== PTPRN2 (Protein tyrosine phosphatase receptor type N2), Sus scrofa [A0A286ZM73] ==

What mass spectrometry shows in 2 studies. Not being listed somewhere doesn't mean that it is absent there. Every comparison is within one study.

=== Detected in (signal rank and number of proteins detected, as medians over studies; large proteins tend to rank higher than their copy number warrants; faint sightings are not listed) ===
- cerebrospinal fluid	rank 260 of 740 (1 study)
- caudate nucleus	rank 2700 of 5100 (1 study)
- cerebral cortex	rank 2800 of 4600 (1 study)
- pancreas	rank 4000 of 6900 (1 study)